## STX18, Syntaxin-18 in Sus scrofa

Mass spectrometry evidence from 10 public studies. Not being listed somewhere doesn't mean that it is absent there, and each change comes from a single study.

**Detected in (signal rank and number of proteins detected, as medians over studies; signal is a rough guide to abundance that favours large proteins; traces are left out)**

- pituitary gland: #2100 of 6400 (1 study)
- granulosa cells: #1600 of 3100 (1 study)
- pancreas: #2500 of 6500 (2 studies, 2300 to 2800)
- anterior pituitary cells: #2700 of 6400 (1 study)
- liver: #2500 of 5600 (1 study)
- ileum: #2000 of 3300 (1 study)
- proximal colon: #2400 of 3500 (1 study)
- endometrium: #2900 of 5100 (1 study)
- lung: #3400 of 6100 (1 study)
- pancreatic ductal organoids: #4600 of 8300 (1 study)